== HST1 – Protein HASTY 1, Arabidopsis thaliana ==

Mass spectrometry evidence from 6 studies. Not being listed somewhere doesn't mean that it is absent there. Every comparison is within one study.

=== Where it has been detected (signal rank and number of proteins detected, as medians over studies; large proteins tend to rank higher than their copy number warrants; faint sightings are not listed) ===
cell suspension culture  rank 2900 of 4800 (1 study)
root  rank 3700 of 7600 (3 studies, 2000 to 4000)

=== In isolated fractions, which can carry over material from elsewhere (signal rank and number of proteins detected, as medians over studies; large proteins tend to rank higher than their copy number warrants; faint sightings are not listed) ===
seed, polysomes  rank 1100 of 6400 (1 study)
seed, monosomes  rank 1300 of 5900 (1 study)

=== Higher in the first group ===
Cvi-0 vs Col-0, imbibed seeds, monosomal fraction [seeds of Arabidopsis thaliana accession Cvi-0 vs seeds of Arabidopsis thaliana accession Col-0]: 2.1x (n=3)

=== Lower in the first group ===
imbibed (48 h) vs after-ripened seeds, monosomal fraction [seeds of Arabidopsis thaliana accession Cvi-0]: 2.4x (n=3)
nitrogen starvation vs control with nitrogen [Arabidopsis thaliana Col-0 plants]: 2.5x (n=4)
nitrogen starvation vs control with nitrogen, in atg7 knockout [Arabidopsis thaliana plants]: 1.6x (n=4)